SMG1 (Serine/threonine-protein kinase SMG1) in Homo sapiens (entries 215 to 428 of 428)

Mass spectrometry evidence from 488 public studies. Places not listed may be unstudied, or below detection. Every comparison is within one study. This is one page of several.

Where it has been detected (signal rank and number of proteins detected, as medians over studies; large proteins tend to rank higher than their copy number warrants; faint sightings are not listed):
soleus muscle; #3000 of 5800 (1 study)
TT cells; #3600 of 8100 (1 study)
Huh7 cells (Homo sapiens with MERS coronavirus); #3300 of 6900 (1 study)
WM239A cells; #3400 of 7200 (1 study)
HEK293T cells; #3400 of 7200 (19 studies, middle half 2500 to 4100)
VCaP cells; #3400 of 7100 (1 study)
hepatic progenitor cells; #2300 of 3400 (1 study)
COR-L24 cells; #3700 of 8500 (1 study)
22Rv1 cells; #3500 of 7300 (1 study)
monocyte-derived mature dendritic cells (Homo sapiens with Human alphaherpesvirus 2); #2500 of 3900 (1 study)
451Lu cells; #2600 of 4000 (1 study)
valve interstitial cells; #3600 of 7600 (1 study)
SEM cells; #3700 of 8100 (1 study)
skin fibroblasts; #3400 of 6700 (2 studies, 710 to 6000)
HFFF-TERT fibroblasts (Homo sapiens with human cytomegalovirus); #3100 of 5800 (1 study)
esophagus; #3200 of 6000 (1 study)
NCI-H2030 cells; #3300 of 6200 (1 study)
iPSC-derived myoblasts; #3100 of 5700 (1 study)
Caco-2 cells (Homo sapiens with Severe acute respiratory syndrome coronavirus 2); #3600 of 7400 (1 study)
lung endothelial cells; #3900 of 8500 (1 study)
pancreatic cancer cells; #3500 of 7000 (2 studies, 3400 to 3700)
iPSC-derived neurons; #3700 of 7500 (4 studies, 2900 to 4100)
MM.1S cells; #3500 of 7000 (3 studies, 1300 to 4100)
aortic endothelial cells; #3900 of 8600 (1 study)
subcutaneous adipose tissue; #2700 of 3900 (1 study)
KG-1 cells; #3300 of 6000 (1 study)
ChiPS4 cells; #2600 of 3900 (1 study)
Flp-In T-REx 293 cells; #3900 of 8300 (1 study)
iPSC-derived cardiac cells; #3500 of 6800 (1 study)
UT-7 cells; #3300 of 5900 (1 study)
kidney endothelial cells; #4000 of 8500 (1 study)
Merkel cell carcinoma xenograft tumor (Homo sapiens with Mus musculus); #4400 of 11000 (1 study)
KM12 cells; #3500 of 6700 (1 study)
tumor; #3400 of 6200 (1 study)
HMC3 cells; #3900 of 8100 (2 studies, 2600 to 5100)
LNCaP cells; #3800 of 7600 (2 studies, 2900 to 4600)
brain endothelial cells; #4000 of 8500 (1 study)
PC-3 cells; #3800 of 7500 (4 studies, 2100 to 4800)
ML-2 cells; #3300 of 5800 (1 study)
peripheral blood mononuclear cells; #3400 of 6100 (2 studies, 3300 to 3500)
cardiac endothelial cells; #4000 of 8400 (1 study)
SD-1 cells; #3300 of 5700 (1 study)
hESC-derived organoids; #3700 of 7200 (1 study)
medulloblastoma tumor; #4000 of 8300 (1 study)
HUVEC; #4200 of 8900 (2 studies, 4000 to 4300)
organotypic epidermis; #3600 of 6700 (1 study)
iPSC-derived cardiomyocytes; #4100 of 8500 (2 studies, 3000 to 5200)
LM3 cells; #3200 of 5300 (1 study)
intestinal epithelial cell monolayers; #3300 of 5500 (1 study)
blood neutrophils; #3200 of 5000 (1 study)
NB1 cells; #4100 of 8300 (2 studies, 3800 to 4400)
HepAD38 cells; #3000 of 4400 (1 study)
MM6 cells; #3500 of 5900 (1 study)
LGG275 astrocytoma cells; #3300 of 5300 (1 study)
vertebra bone marrow; #3300 of 5400 (1 study)
OCI-AML5 cells; #3500 of 5900 (1 study)
brain microvascular endothelial cells; #3200 of 4900 (1 study)
NT2-D1 cells; #3200 of 4800 (1 study)
liver endothelial cells; #4200 of 8400 (1 study)
blood outgrowth endothelial cells; #4200 of 8300 (1 study)
pancreatic tumor; #4200 of 8200 (2 studies, 4100 to 4200)
PL-21 cells; #3500 of 5700 (1 study)
N/TERT keratinocytes; #3200 of 4700 (1 study)
LX-2 cells; #4000 of 7300 (2 studies, 3900 to 4100)
DAOY cells; #3900 of 7000 (1 study)
PLB-985 cells; #3600 of 5900 (1 study)
patient-derived tumoroids; #3800 of 6600 (1 study)
iPSC-derived cortical neurons; #3200 of 4600 (1 study)
pancreatic islets; #3200 of 4700 (1 study)
peripheral blood leukemia cells; #3500 of 5500 (1 study)
LP-1 cells; #4200 of 8100 (1 study)
KG-1a cells; #3600 of 6000 (1 study)
ME-1 cells; #3600 of 5800 (1 study)
Mono-Mac-6 cells; #3700 of 6000 (1 study)
OCI-AML3 cells; #3700 of 6000 (1 study)
MOLM-13 cells; #4100 of 7600 (2 studies, 3800 to 4500)
SW480 cells; #4100 of 7400 (6 studies, 1600 to 5500)
Calu-3 cells; #4100 of 7400 (2 studies, 3600 to 4600)
SU.86.86 cells; #4200 of 7900 (1 study)
U1 cells (Homo sapiens with Human immunodeficiency virus 1); #3800 of 6400 (1 study)
SKM-1 cells; #3700 of 6000 (1 study)
MFM223 and MDA-MB-231 cells; #4000 of 6900 (1 study)
hippocampus; #3500 of 5300 (1 study)
EOL-1 cells; #3700 of 5900 (1 study)
enteroids; #3800 of 6300 (1 study)
HEL92.1.7 cells; #3700 of 5800 (1 study)
bronchial epithelial cells (Homo sapiens with Severe acute respiratory syndrome-related coronavirus); #3600 of 5400 (1 study)
pluripotent stem cells; #3700 of 5600 (1 study)
breast; #3700 of 5900 (1 study)
medulloblastoma; #4300 of 7700 (2 studies, 4000 to 4600)
skin tumor; #4000 of 6500 (1 study)
dermal fibroblasts; #4200 of 7100 (2 studies, 3400 to 5000)
bronchial epithelial cells (Homo sapiens with Severe acute respiratory syndrome coronavirus 2); #3600 of 5400 (1 study)
bone marrow mesenchymal stromal cells; #3800 of 5800 (1 study)
melanoma; #4300 of 7400 (2 studies, 4100 to 4400)
OPM-2 cells; #4500 of 8100 (1 study)
SIG-M5 cells; #3800 of 5800 (1 study)
Ishikawa cells; #4100 of 6800 (1 study)
peripheral blood AML blasts; #3700 of 5500 (1 study)
THP-1 cells; #3900 of 6000 (4 studies, 1500 to 4500)
MCF10A cells; #4300 of 7300 (4 studies, 1900 to 4900)
BT-474 cells; #3900 of 6100 (3 studies, 1900 to 4100)
SET-2 cells; #3900 of 5900 (1 study)
pancreas; #4000 of 6400 (1 study)
H441 cells; #4500 of 7700 (2 studies, 4100 to 4900)
bronchial epithelial cells; #3800 of 5500 (1 study)
hepatic stellate cells; #4100 of 6400 (1 study)
ovarian tumor; #4400 of 7300 (3 studies, 2100 to 5000)
SK-N-BE(2) cells (Homo sapiens with Human alphaherpesvirus 3); #3900 of 5600 (1 study)
testis; #3900 of 5700 (1 study)
liver metastasis; #4400 of 7000 (1 study)
iPSC-derived macrophages; #5000 of 9100 (1 study)
CD4+ T cells; #4600 of 7700 (2 studies, 4300 to 4900)
cholangiocytes; #4600 of 7500 (1 study)
DU145 cells; #4100 of 6000 (1 study)
Huh7 cells (Homo sapiens with SARS coronavirus); #4300 of 6500 (1 study)
SW1463 cells; #4900 of 8600 (1 study)
synovial fibroblasts; #4100 of 6000 (1 study)
OV81.2 cells; #4500 of 7200 (1 study)
MV4-11 cells; #4500 of 7000 (4 studies, 3600 to 5000)
bone marrow plasma cells; #4200 of 5900 (1 study)
SK-N-BE(2) cells; #4400 of 6600 (2 studies, 3800 to 4900)
cardiac organoids; #4400 of 6600 (1 study)
KM12SM cells; #4500 of 6700 (1 study)
HMy2.C1R cells; #4900 of 7700 (1 study)
intestinal organoid monolayers (Homo sapiens with microbial community); #4400 of 6300 (1 study)
pancreatic neuroendocrine neoplasm; #4700 of 7000 (1 study)
neural progenitor cells; #4800 of 7300 (3 studies, 1000 to 4900)
A2780 cells; #4900 of 7600 (2 studies, 4500 to 5300)
gastric cancer cell lines; #5000 of 7500 (1 study)
H1299 cells; #5100 of 7500 (2 studies)
mammary xenograft tumor (Homo sapiens with Mus musculus); #5500 of 8100 (1 study)

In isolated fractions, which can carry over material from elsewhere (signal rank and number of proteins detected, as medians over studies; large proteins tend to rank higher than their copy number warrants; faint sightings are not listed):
fibroblasts, organelles; #570 of 6700 (1 study)
fibroblasts, organelles (Homo sapiens with Murine respirovirus); #580 of 6700 (1 study)
HEK293T cells, SEC61b-positive ER membrane vesicles; #450 of 1700 (1 study)
RKO cells, culture medium; #540 of 2200 (1 study)
MCF-12F cells, mitochondria; #590 of 2100 (1 study)
H1299 cells, nuclear inclusions; #750 of 3300 (1 study)
fibroblasts, cytosol; #1100 of 6100 (1 study)
fibroblasts, cytosol (Homo sapiens with Murine respirovirus); #1100 of 5900 (1 study)
HEK293T cells, microsomes; #1200 of 5600 (1 study)
fibroblasts, nucleus; #1500 of 6600 (1 study)
fibroblasts, nucleus (Homo sapiens with Murine respirovirus); #1600 of 6600 (1 study)
Huh7 cells, cytoplasm; #1600 of 5700 (1 study)

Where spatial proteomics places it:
nucleus; U2OS cells, CFBE41o- cells
cytosol; NCI-H1568 cells, NCI-H2009 cells, NCI-H727 cells

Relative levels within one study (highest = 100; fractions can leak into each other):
thyroid cancer cells 100, pleura cancer cell lines 84, kidney cancer cell lines 82, stomach cancer cell lines 81, down to prostate cancer cell lines 43
cortical neurons 100, neural progenitor cells 67, induced pluripotent stem cells 47
RS4;11 cells 100, U-937 cells 85, ML-2 cells 79, KG-1 cells 78, down to Kasumi-1 cells 32
PANC-1 cells 100, SW1990 cells 76, AsPC-1 cells 75, Panc 10.05 cells 75, down to MIA PaCa-2 cells 57
fractions of neural stem cells: nucleus 100, whole 40, cytosol 31

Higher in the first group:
triple-negative breast tumor vs matched adjacent non-tumor tissue [surgically resected breast tissue from patients with triple-negative breast cancer]: 1.5× (n=9)
SARS-CoV-2 infection (24 h) vs mock [human Calu-3 cells]: 1.4× (n=3)
cortical organoids (IDMA medium) vs undifferentiated iPSCs [10-week cortical organoids differentiated from human induced pluripotent stem cells vs human induced pluripotent stem cells (UCLiOO017-A-1 line)]: 1.5× (n=3)
auxin-induced UPF1 depletion (12 h) vs DMSO [human HCT116 cells with auxin-inducible degron-tagged UPF1]: 1.8× (n=3)
auxin-induced UPF1 depletion (15 h) vs DMSO [human HCT116 cells with auxin-inducible degron-tagged UPF1]: 2× (n=5)
auxin-induced UPF1 depletion (18 h) vs DMSO [human HCT116 cells with auxin-inducible degron-tagged UPF1]: 2.1× (n=5)
auxin-induced UPF1 depletion (24 h) vs DMSO [human HCT116 cells with auxin-inducible degron-tagged UPF1]: 2.7× (n=4)
HNF4A DNA-binding domain deletion vs wild type, at day 16 [immature hepatocytes (day 16 of differentiation) derived from human embryonic stem cells]: 1.5× (n=4)
Torin2 (24 h) vs DMSO [human HMC3 microglial cells]: 1.6× (n=3)
PSTK knockout vs wild type [human HT-1080 cells]: 1.6× (n=5)
MERS-CoV infection (24 h) vs mock [human Huh7 hepatoma cells]: 1.3× (n=3)
9 days of differentiation vs undifferentiated iPSCs [human iPSC-derived NGN2-induced glial-free excitatory neurons (igNeurons) differentiated from iPSCs]: 3.2× (n=3)
day 40 neurons vs undifferentiated iPSCs [human iPSC-derived NGN2-induced glial-free excitatory neurons (igNeurons) differentiated from iPSCs]: 6.6× (n=3)
iPSC 201B7 vs parental dermal fibroblasts [human induced pluripotent stem cells 201B7 vs human dermal fibroblasts HDF1388 in culture]: 1.5× (n=3)
TR-57 (150 nM, 48 h) vs DMSO vehicle [human MDA-MB-231 triple-negative breast cancer cells]: 1.6× (n=11)
doxycycline-induced EWSR1-FLI1 knockdown vs untreated [human MHH-ES-1 Ewing sarcoma cells with doxycycline-inducible EWSR1-FLI1 shRNA]: 1.5× (n=3)
10 µM TBBPA vs DMSO (8 days) [in vitro differentiated human SGBS adipocytes]: 1.6× (n=4)

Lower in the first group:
chronic BRAF-inhibitor resistant vs parental, both DMSO-treated [human K029A melanoma cells]: 1.3× (n=3)
hepatocellular carcinoma tumor vs adjacent non-tumor tissue [liver tissue from patients with hepatocellular carcinoma]: 1.9× (n=124)
5 uM brequinar (24 h) vs DMSO [human PaTu-8988T pancreatic cancer cells]: 1.3× (n=3)
retinoic acid (7 days) vs vehicle [human SH-SY5Y neuroblastoma cells]: quantified only in vehicle 7 d (n=3)
MZ1-resistant vs parental [human SUM159 breast cancer cells]: 1.6× (n=4)

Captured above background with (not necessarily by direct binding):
FLAG-TurboID-UPF1 vs FLAG-TurboID alone, in SMG7 knockout cells with SMG5 knockdown [streptavidin pull-downs of biotinylated proteins from human Flp-In T-REx 293 cells expressing FLAG-TurboID constructs]: quantified only in UPF1 KO+SMG5 KD (n=3)
wild-type eGFP-FUS co-IP vs FLAG-eGFP control co-IP [anti-GFP co-IPs from human HEK293T cells expressing eGFP-tagged proteins]: quantified only in WT FUS (n=3)
P525L eGFP-FUS co-IP vs FLAG-eGFP control co-IP [anti-GFP co-IPs from human HEK293T cells expressing eGFP-tagged proteins]: quantified only in P525L FUS (n=3)
PSMC2-BirA* pull-down vs BirA* alone [streptavidin pull-downs from human HEK293T (Flp-In T-REx 293) cells with tetracycline-induced expression of the biotin ligase BirA*, grown with biotin]: 3.9× (n=4)
wild-type TTP-APEX2 pull-down vs GFP-APEX2 control [streptavidin pull-downs of APEX2-labelled proteins from doxycycline-induced human HEK293T cells expressing APEX2 fusion constructs]: 2.6× (n=3)
EV RNA-tagged pull-down vs control, 3 h co-incubation [RNA-binding protein pull-downs from human Jurkat T cells co-incubated with EVs from RBE cells]: 3.4× (n=3)
EV RNA-tagged pull-down vs control, 5 h co-incubation [RNA-binding protein pull-downs from human Jurkat T cells co-incubated with EVs from RBE cells]: 4.8× (n=3)
anti-NOP14 pull-down vs isotype IgG control, cells treated with 10 nM vioprolide A [antibody pull-downs from DSSO-crosslinked human Jurkat cells]: quantified only in NOP14 Ab, VioA (n=4)
G3BP1-APEX vs NES-APEX pull-down, both with QUMA-1 and arsenate stress [streptavidin pull-downs of APEX-biotinylated proteins from tetracycline-induced human U2OS cells under sodium arsenate stress]: 2.1× (n=4)

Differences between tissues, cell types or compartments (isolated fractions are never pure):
nucleus vs cytosol, resting cells [Homo sapiens CD4+ T cells]: 2.1× lower (n=3)
membrane/organelle fraction vs cytosol, resting cells [Homo sapiens CD4+ T cells]: 1.9× lower (n=3)
MoVes vs small EVs [extracellular vesicles from human MDA-MB-231 breast cancer cells]: 1.9× lower (n=3)
nucleus vs whole cell input [human neural stem cells]: 2.4× higher (n=4)
nucleus vs cytosol [human neural stem cells]: 3.2× higher (n=4)
RKO cells vs iPSCs [Homo sapiens]: 1.4× lower (n=3)

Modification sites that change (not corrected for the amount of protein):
S115 phosphorylation (Q96Q15): 10% serum (10 min) vs untreated [human cardiac myocytes (HCM) in culture]: 1.7× higher (n=4)
S115 phosphorylation (Q96Q15): LB-100 (4 µM, 12 h) vs untreated [human SW-480 colorectal adenocarcinoma cells]: 2× higher (n=4)
S1158 phosphorylation (Q96Q15): vvDD-IL2 vaccinia virus infection vs mock [human PANC-1 pancreatic carcinoma cells]: 1.4× lower (n=4)
S1903 phosphorylation (Q96Q15): 10% serum (10 min) vs untreated [human ML-1 cells]: 5.6× lower (n=4)
S2267 phosphorylation (Q96Q15): 10% serum (10 min) vs untreated [human cardiac myocytes (HCM) in culture]: 8.1× lower (n=4)
S34 phosphorylation (Q96Q15): SARS-CoV-2 infection (24 h) vs mock [human A549-ACE2 cells]: 1.8× higher (n=3)
S34 phosphorylation (Q96Q15): USP7 inhibitor (4 h) vs untreated [human retinal pigment epithelial cells]: 1.4× higher (n=2)
S34 phosphorylation (Q96Q15): okadaic acid vs untreated [human retinal pigment epithelial cells]: 1.4× higher (n=3)
S3570 phosphorylation (Q96Q15): 10% serum (10 min) vs untreated [human DLD-1 cells]: 1.8× lower (n=4)
S3570 phosphorylation (Q96Q15): 10% serum (10 min) vs untreated [human ML-1 cells]: 1.6× lower (n=4)
S3570 phosphorylation (Q96Q15): USP7 inhibitor (2 h) vs untreated [human retinal pigment epithelial cells]: 1.4× lower (n=3)
S3570 phosphorylation (Q96Q15): USP7 inhibitor (4 h) vs untreated [human retinal pigment epithelial cells]: 1.7× lower (n=2)
S3570 and/or T3573 phosphorylation (Q96Q15): LB-100 (4 µM, 12 h) vs untreated [human SW-480 colorectal adenocarcinoma cells]: 1.8× higher (n=4)
S3588 phosphorylation (Q96Q15): vvDD-IL2 vaccinia virus infection vs mock [human PANC-1 pancreatic carcinoma cells]: 1.4× lower (n=4)
S3632 phosphorylation (Q96Q15): 10% serum (10 min) vs untreated [human ML-1 cells]: 1.8× lower (n=4)
T3550 phosphorylation (Q96Q15): cisplatin for 24 h vs untreated, V5 control cells [human OVCAR5 ovarian cancer cells]: 1.9× higher (n=4)
T3550 phosphorylation (Q96Q15): cisplatin for 24 h vs untreated, V5-CT45 cells [human OVCAR5 ovarian cancer cells]: 2.8× higher (n=4)
T3569 phosphorylation (Q96Q15): SARS-CoV-2 infection (24 h) vs mock [human A549-ACE2 cells]: 2.3× lower (n=3)
T3569 phosphorylation (Q96Q15): 30 min anti-IgM stimulation vs unstimulated, both with DMSO solvent [human BL-2 Burkitt lymphoma cells]: 1.4× lower (n=2)
T3569 phosphorylation (Q96Q15): activation for 18 h vs unstimulated [human Jurkat T cells]: 1.6× lower (n=3)
T3573 phosphorylation (Q96Q15): SARS-CoV-2 infection (24 h) vs mock [human A549-ACE2 cells]: 2.3× lower (n=3)
T3573 phosphorylation (Q96Q15): 30 min anti-IgM stimulation vs unstimulated, both with DMSO solvent [human BL-2 Burkitt lymphoma cells]: 1.4× lower (n=2)
T3573 phosphorylation (Q96Q15): 10% serum (10 min) vs untreated [human DLD-1 cells]: 1.8× lower (n=4)
T3573 phosphorylation (Q96Q15): 10% serum (10 min) vs untreated [human ML-1 cells]: 1.6× lower (n=4)
T3573 phosphorylation (Q96Q15): MRTX1257 (72 h) vs DMSO [human SW837 colorectal cancer cells]: 1.4× higher (n=4)
Y995 and/or Y998 phosphorylation (Q96Q15): DYRK1B-SFB overexpression (doxycycline, 36 h) vs DYRK1B control line [human RPE1 epithelial cells]: 1.7× lower (n=2)